**TG 20:3_44:8**

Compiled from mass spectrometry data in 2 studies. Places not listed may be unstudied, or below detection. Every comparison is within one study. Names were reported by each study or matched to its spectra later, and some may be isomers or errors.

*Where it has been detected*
• liver tumor (Mus musculus): 1 study

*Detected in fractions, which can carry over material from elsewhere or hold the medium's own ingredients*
• SH-SY5Y cells, endolysosomes (Homo sapiens): 1 study

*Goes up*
• liver of adult male C57BL/6N mice; high fat diet vs control diet, both PBS injected: 5.6-fold (n=4)